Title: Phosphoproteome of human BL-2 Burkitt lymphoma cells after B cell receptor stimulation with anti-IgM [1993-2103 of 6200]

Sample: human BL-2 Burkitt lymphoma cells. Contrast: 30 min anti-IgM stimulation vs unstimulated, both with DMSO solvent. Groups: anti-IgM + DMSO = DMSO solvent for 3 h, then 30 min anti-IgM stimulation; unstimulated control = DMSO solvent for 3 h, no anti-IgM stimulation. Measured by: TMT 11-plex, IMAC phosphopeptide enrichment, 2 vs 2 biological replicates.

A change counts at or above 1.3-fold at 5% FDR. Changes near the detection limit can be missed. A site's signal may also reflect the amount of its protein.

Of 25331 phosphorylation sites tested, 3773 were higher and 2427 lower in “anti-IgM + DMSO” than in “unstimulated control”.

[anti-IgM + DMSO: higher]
{"gene": "CAAP1", "residue": "S89", "protein_id": "Q9H8G2", "name": "Caspase activity and apoptosis inhibitor 1", "fold": "2.2-fold"}
{"gene": "CRYBG1", "residue": "S1326", "protein_id": "Q9Y4K1", "name": "Beta/gamma crystallin domain-containing protein 1", "fold": "2.2-fold"}
{"gene": "MARCKS", "residue": "S145", "protein_id": "P29966", "name": "Myristoylated alanine-rich C-kinase substrate", "fold": "2.2-fold"}
{"gene": "DYNC1H1", "residue": "S4370", "protein_id": "Q14204", "name": "Cytoplasmic dynein 1 heavy chain 1", "fold": "2.2-fold"}
{"gene": "PTPN7", "residue": "S143", "protein_id": "P35236", "name": "Tyrosine-protein phosphatase non-receptor type 7", "fold": "2.2-fold"}
{"gene": "KANK1", "residue": "S585", "protein_id": "Q14678", "name": "KN motif and ankyrin repeat domain-containing protein 1", "fold": "2.2-fold"}
{"gene": "PACS1", "residue": "S320", "protein_id": "Q6VY07", "name": "Phosphofurin acidic cluster sorting protein 1", "fold": "2.2-fold"}
{"gene": "TAF9", "residue": "S149", "protein_id": "Q16594", "name": "Transcription initiation factor TFIID subunit 9", "fold": "2.2-fold"}
{"gene": "NUP93", "residue": "S82", "protein_id": "Q8N1F7", "name": "Nuclear pore complex protein Nup93", "fold": "2.2-fold"}
{"gene": "ARHGEF1", "residue": "T697", "protein_id": "Q92888", "name": "Rho guanine nucleotide exchange factor 1", "fold": "2.2-fold"}
{"gene": "DOCK7", "residue": "S1383", "protein_id": "Q96N67", "name": "Dedicator of cytokinesis protein 7", "fold": "2.2-fold"}
{"gene": "SCRIB", "residue": "S703", "protein_id": "Q14160", "name": "Protein scribble homolog", "fold": "2.2-fold"}
{"gene": "ARHGAP25", "residue": "S401", "protein_id": "P42331", "name": "Rho GTPase-activating protein 25", "fold": "2.2-fold"}
{"gene": "OXR1", "residue": "T203", "protein_id": "Q8N573", "name": "Oxidation resistance protein 1", "fold": "2.2-fold"}
{"gene": "CIC", "residue": "S1405", "protein_id": "Q96RK0", "name": "Protein capicua homolog", "fold": "2.2-fold"}
{"gene": "LCK", "residue": "Y414", "protein_id": "P06239", "name": "Tyrosine-protein kinase Lck", "fold": "2.2-fold"}
{"gene": "BDP1", "residue": "S100", "protein_id": "A6H8Y1", "name": "Transcription factor TFIIIB component B'' homolog", "fold": "2.2-fold"}
{"gene": "AKAP11", "residue": "S18", "protein_id": "Q9UKA4", "name": "A-kinase anchor protein 11", "fold": "2.2-fold"}
{"gene": "EHD1", "residue": "S326", "protein_id": "Q9H4M9", "name": "EH domain-containing protein 1", "fold": "2.2-fold"}
{"gene": "ABRAXAS2", "residue": "Y342", "protein_id": "Q15018", "name": "BRISC complex subunit Abraxas 2", "fold": "2.2-fold"}
{"gene": "CRTC2", "residue": "S460", "protein_id": "Q53ET0", "name": "CREB-regulated transcription coactivator 2", "fold": "2.2-fold"}
{"gene": "TNS3", "residue": "S941", "protein_id": "Q68CZ2", "name": "Tensin-3", "fold": "2.2-fold"}
{"gene": "CDKN2AIP", "residue": "S151", "protein_id": "Q9NXV6", "name": "CDKN2A-interacting protein", "fold": "2.2-fold"}
{"gene": "MTMR10", "residue": "S582", "protein_id": "Q9NXD2", "name": "Myotubularin-related protein 10", "fold": "2.2-fold"}
{"gene": "SPECC1L", "residue": "T865", "protein_id": "Q69YQ0", "name": "Cytospin-A", "fold": "2.2-fold"}
{"gene": "FAM98A", "residue": "S285", "protein_id": "Q8NCA5", "name": "Protein FAM98A", "fold": "2.2-fold"}
{"gene": "BRCA1", "residue": "S1328", "protein_id": "P38398", "name": "Breast cancer type 1 susceptibility protein", "fold": "2.2-fold"}
{"gene": "IRF2", "residue": "S119", "protein_id": "P14316", "name": "Interferon regulatory factor 2", "fold": "2.2-fold"}
{"gene": "LRRC8A", "residue": "S193", "protein_id": "Q8IWT6", "name": "Volume-regulated anion channel subunit LRRC8A", "fold": "2.2-fold"}
{"gene": "SETD2", "residue": "S754", "protein_id": "Q9BYW2", "name": "Histone-lysine N-methyltransferase SETD2", "fold": "2.2-fold"}
{"gene": "WDFY4", "residue": "S2200", "protein_id": "Q6ZS81", "name": "WD repeat- and FYVE domain-containing protein 4", "fold": "2.2-fold"}
{"gene": "IRF2BP2", "residue": "S240", "protein_id": "Q7Z5L9", "name": "Interferon regulatory factor 2-binding protein 2", "fold": "2.2-fold"}
{"gene": "USP22", "residue": "T147", "protein_id": "Q9UPT9", "name": "Ubiquitin carboxyl-terminal hydrolase 22", "fold": "2.2-fold"}
{"gene": "LRBA", "residue": "S1488", "protein_id": "P50851", "name": "Lipopolysaccharide-responsive and beige-like anchor protein", "fold": "2.2-fold"}
{"gene": "TOM1", "residue": "Y386", "protein_id": "O60784", "name": "Target of Myb1 membrane trafficking protein", "fold": "2.2-fold"}
{"gene": "SH3KBP1", "residue": "S230", "protein_id": "Q96B97", "name": "SH3 domain-containing kinase-binding protein 1", "fold": "2.2-fold"}
{"gene": "RTN4", "residue": "S933", "protein_id": "Q9NQC3", "name": "Reticulon-4", "fold": "2.2-fold"}
{"gene": "FAM193A", "residue": "S1129", "protein_id": "P78312", "name": "Protein FAM193A", "fold": "2.2-fold"}
{"gene": "BZW1", "residue": "S391", "protein_id": "Q7L1Q6", "name": "eIF5-mimic protein 2", "fold": "2.2-fold"}
{"gene": "NCL", "residue": "S591", "protein_id": "P19338", "name": "Nucleolin", "fold": "2.2-fold"}
{"gene": "TRIO", "residue": "S2671", "protein_id": "O75962", "name": "Triple functional domain protein", "fold": "2.2-fold"}
{"gene": "TET3", "residue": "T792", "protein_id": "O43151", "name": "Methylcytosine dioxygenase TET3", "fold": "2.2-fold"}
{"gene": "EWSR1", "residue": "S443", "protein_id": "Q01844", "name": "RNA-binding protein EWS", "fold": "2.1-fold"}
{"gene": "BRD2", "residue": "S320", "protein_id": "P25440", "name": "Bromodomain-containing protein 2", "fold": "2.1-fold"}
{"gene": "PUM1", "residue": "T260", "protein_id": "Q14671", "name": "Pumilio homolog 1", "fold": "2.1-fold"}
{"gene": "EPRS1", "residue": "S944", "protein_id": "P07814", "name": "Bifunctional glutamate/proline--tRNA ligase", "fold": "2.1-fold"}
{"gene": "MAP4", "residue": "S865", "protein_id": "P27816", "name": "Microtubule-associated protein 4", "fold": "2.1-fold"}
{"gene": "WDR62", "residue": "T55", "protein_id": "O43379", "name": "WD repeat-containing protein 62", "fold": "2.1-fold"}
{"gene": "MAP1A", "residue": "S1172", "protein_id": "P78559", "name": "Microtubule-associated protein 1A", "fold": "2.1-fold"}
{"gene": "HERC2", "residue": "S368", "protein_id": "O95714", "name": "E3 ubiquitin-protein ligase HERC2", "fold": "2.1-fold"}
{"gene": "ZDHHC20", "residue": "S315", "protein_id": "Q5W0Z9", "name": "Palmitoyltransferase ZDHHC20", "fold": "2.1-fold"}
{"gene": "AHNAK", "residue": "S135", "protein_id": "Q09666", "name": "Neuroblast differentiation-associated protein AHNAK", "fold": "2.1-fold"}
{"gene": "KGD4", "residue": "S90", "protein_id": "P82909", "name": "Alpha-ketoglutarate dehydrogenase component 4", "fold": "2.1-fold"}
{"gene": "CRYBG3", "residue": "S1280", "protein_id": "Q68DQ2", "name": "Very large A-kinase anchor protein", "fold": "2.1-fold"}
{"gene": "IFFO2", "residue": "T239", "protein_id": "Q5TF58", "name": "Intermediate filament family orphan 2", "fold": "2.1-fold"}
{"gene": "PRIMPOL", "residue": "S259", "protein_id": "Q96LW4", "name": "DNA-directed primase/polymerase protein", "fold": "2.1-fold"}

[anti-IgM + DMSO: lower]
{"symbol": "RFTN1", "site": "T22", "accession": "Q14699", "protein_name": "Raftlin", "fold": "1.8-fold"}
{"symbol": "BOLA1", "site": "S81", "accession": "Q9Y3E2", "protein_name": "BolA-like protein 1", "fold": "1.8-fold"}
{"symbol": "MAST2", "site": "S66", "accession": "Q6P0Q8", "protein_name": "Microtubule-associated serine/threonine-protein kinase 2", "fold": "1.8-fold"}
{"symbol": "MAPRE2", "site": "S200", "accession": "Q15555", "protein_name": "Microtubule-associated protein RP/EB family member 2", "fold": "1.8-fold"}
{"symbol": "ZNF507", "site": "S837", "accession": "Q8TCN5", "protein_name": "Zinc finger protein 507", "fold": "1.8-fold"}
{"symbol": "ZNF608", "site": "T1159", "accession": "Q9ULD9", "protein_name": "Zinc finger protein 608", "fold": "1.8-fold"}
{"symbol": "TRNT1", "site": "S400", "accession": "Q96Q11", "protein_name": "CCA tRNA nucleotidyltransferase 1, mitochondrial", "fold": "1.8-fold"}
{"symbol": "PDE4A", "site": "S152", "accession": "P27815", "protein_name": "3',5'-cyclic-AMP phosphodiesterase 4A", "fold": "1.8-fold"}
{"symbol": "CENPF", "site": "S3023", "accession": "P49454", "protein_name": "Centromere protein F", "fold": "1.8-fold"}
{"symbol": "MICAL3", "site": "S1745", "accession": "Q7RTP6", "protein_name": "[F-actin]-monooxygenase MICAL3", "fold": "1.8-fold"}
{"symbol": "DNTTIP2", "site": "T61", "accession": "Q5QJE6", "protein_name": "Deoxynucleotidyltransferase terminal-interacting protein 2", "fold": "1.8-fold"}
{"symbol": "DDX18", "site": "S107", "accession": "Q9NVP1", "protein_name": "ATP-dependent RNA helicase DDX18", "fold": "1.8-fold"}
{"symbol": "TRAFD1", "site": "S480", "accession": "O14545", "protein_name": "TRAF-type zinc finger domain-containing protein 1", "fold": "1.8-fold"}
{"symbol": "MKI67", "site": "S2793", "accession": "P46013", "protein_name": "Proliferation marker protein Ki-67", "fold": "1.8-fold"}
{"symbol": "DCP1B", "site": "T392", "accession": "Q8IZD4", "protein_name": "mRNA-decapping enzyme 1B", "fold": "1.8-fold"}
{"symbol": "TANK", "site": "S117", "accession": "Q92844", "protein_name": "TRAF family member-associated NF-kappa-B activator", "fold": "1.8-fold"}
{"symbol": "CCNL2", "site": "S330", "accession": "Q96S94", "protein_name": "Cyclin-L2", "fold": "1.8-fold"}
{"symbol": "CLIP2", "site": "S42", "accession": "Q9UDT6", "protein_name": "CAP-Gly domain-containing linker protein 2", "fold": "1.8-fold"}
{"symbol": "NIPBL", "site": "T757", "accession": "Q6KC79", "protein_name": "Nipped-B-like protein", "fold": "1.8-fold"}
{"symbol": "IRS1", "site": "S531", "accession": "P35568", "protein_name": "Insulin receptor substrate 1", "fold": "1.8-fold"}
{"symbol": "ORC1", "site": "S287", "accession": "Q13415", "protein_name": "Origin recognition complex subunit 1", "fold": "1.8-fold"}
{"symbol": "FGD6", "site": "S697", "accession": "Q6ZV73", "protein_name": "FYVE, RhoGEF and PH domain-containing protein 6", "fold": "1.8-fold"}
{"symbol": "BOD1L1", "site": "S2501", "accession": "Q8NFC6", "protein_name": "Biorientation of chromosomes in cell division protein 1-like 1", "fold": "1.8-fold"}
{"symbol": "BOD1L1", "site": "S2905", "accession": "Q8NFC6", "protein_name": "Biorientation of chromosomes in cell division protein 1-like 1", "fold": "1.8-fold"}
{"symbol": "DENND1C", "site": "S582", "accession": "Q8IV53", "protein_name": "DENN domain-containing protein 1C", "fold": "1.8-fold"}
{"symbol": "MTREX", "site": "S40", "accession": "P42285", "protein_name": "Exosome RNA helicase MTR4", "fold": "1.8-fold"}
{"symbol": "MIS18BP1", "site": "S739", "accession": "Q6P0N0", "protein_name": "Mis18-binding protein 1", "fold": "1.8-fold"}
{"symbol": "MELK", "site": "S356", "accession": "Q14680", "protein_name": "Maternal embryonic leucine zipper kinase", "fold": "1.8-fold"}
{"symbol": "ERC1", "site": "S21", "accession": "Q8IUD2", "protein_name": "ELKS/Rab6-interacting/CAST family member 1", "fold": "1.8-fold"}
{"symbol": "PPP1R8", "site": "T179", "accession": "Q12972", "protein_name": "Nuclear inhibitor of protein phosphatase 1", "fold": "1.8-fold"}
{"symbol": "EVL", "site": "S242", "accession": "Q9UI08", "protein_name": "Ena/VASP-like protein", "fold": "1.8-fold"}
{"symbol": "BAZ1B", "site": "S189", "accession": "Q9UIG0", "protein_name": "Tyrosine-protein kinase BAZ1B", "fold": "1.8-fold"}
{"symbol": "TRPS1", "site": "S90", "accession": "Q9UHF7", "protein_name": "Zinc finger transcription factor Trps1", "fold": "1.8-fold"}
{"symbol": "CDK13", "site": "S525", "accession": "Q14004", "protein_name": "Cyclin-dependent kinase 13", "fold": "1.8-fold"}
{"symbol": "PSMD6", "site": "S361", "accession": "Q15008", "protein_name": "26S proteasome non-ATPase regulatory subunit 6", "fold": "1.8-fold"}
{"symbol": "ECT2", "site": "S861", "accession": "Q9H8V3", "protein_name": "Protein ECT2", "fold": "1.8-fold"}
{"symbol": "PRR12", "site": "T1192", "accession": "Q9ULL5", "protein_name": "Proline-rich protein 12", "fold": "1.8-fold"}
{"symbol": "HCLS1", "site": "T308", "accession": "P14317", "protein_name": "Hematopoietic lineage cell-specific protein", "fold": "1.8-fold"}
{"symbol": "CENPF", "site": "S1651", "accession": "P49454", "protein_name": "Centromere protein F", "fold": "1.8-fold"}
{"symbol": "NKTR", "site": "S325", "accession": "P30414", "protein_name": "NK-tumor recognition protein", "fold": "1.8-fold"}
{"symbol": "OSBPL8", "site": "T39", "accession": "Q9BZF1", "protein_name": "Oxysterol-binding protein-related protein 8", "fold": "1.8-fold"}
{"symbol": "PCNT", "site": "S682", "accession": "O95613", "protein_name": "Pericentrin", "fold": "1.8-fold"}
{"symbol": "SATB2", "site": "S39", "accession": "Q9UPW6", "protein_name": "DNA-binding protein SATB2", "fold": "1.8-fold"}
{"symbol": "PACS1", "site": "S495", "accession": "Q6VY07", "protein_name": "Phosphofurin acidic cluster sorting protein 1", "fold": "1.8-fold"}
{"symbol": "RBM15", "site": "S127", "accession": "Q96T37", "protein_name": "RNA-binding protein 15", "fold": "1.8-fold"}
{"symbol": "RESF1", "site": "T1259", "accession": "Q9HCM1", "protein_name": "Retroelement silencing factor 1", "fold": "1.8-fold"}
{"symbol": "GTSE1", "site": "S364", "accession": "Q9NYZ3", "protein_name": "G2 and S phase-expressed protein 1", "fold": "1.8-fold"}
{"symbol": "GTF3C2", "site": "S165", "accession": "Q8WUA4", "protein_name": "General transcription factor 3C polypeptide 2", "fold": "1.8-fold"}
{"symbol": "TCOF1", "site": "S1407", "accession": "Q13428", "protein_name": "Treacle protein", "fold": "1.8-fold"}
{"symbol": "DOT1L", "site": "T355", "accession": "Q8TEK3", "protein_name": "Histone-lysine N-methyltransferase, H3 lysine-79 specific", "fold": "1.8-fold"}
{"symbol": "RACGAP1", "site": "T580", "accession": "Q9H0H5", "protein_name": "Rac GTPase-activating protein 1", "fold": "1.8-fold"}
{"symbol": "MPHOSPH8", "site": "T385", "accession": "Q99549", "protein_name": "M-phase phosphoprotein 8", "fold": "1.8-fold"}
{"symbol": "MAP7D1", "site": "S311", "accession": "Q3KQU3", "protein_name": "MAP7 domain-containing protein 1", "fold": "1.8-fold"}
{"symbol": "HNRNPU", "site": "S14", "accession": "Q00839", "protein_name": "Heterogeneous nuclear ribonucleoprotein U", "fold": "1.8-fold"}
{"symbol": "ADRM1", "site": "T217", "accession": "Q16186", "protein_name": "Proteasomal ubiquitin receptor ADRM1", "fold": "1.8-fold"}